5570070 (Uncharacterized protein), Aedes aegypti

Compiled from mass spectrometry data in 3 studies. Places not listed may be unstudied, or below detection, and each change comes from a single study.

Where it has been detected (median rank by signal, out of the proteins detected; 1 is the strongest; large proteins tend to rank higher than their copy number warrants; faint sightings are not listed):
- Aag-2 cells; rank 220 of 1400 (1 study)
- Aag-2 cells (Aedes aegypti with Chikungunya virus); rank 220 of 1300 (1 study)
- testis (Aedes aegypti with Wolbachia pipientis); rank 360 of 2400 (1 study)
- midgut; rank 800 of 2900 (1 study)

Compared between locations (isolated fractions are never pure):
- early embryo vs testis — Aedes aegypti — 23× lower (n=3)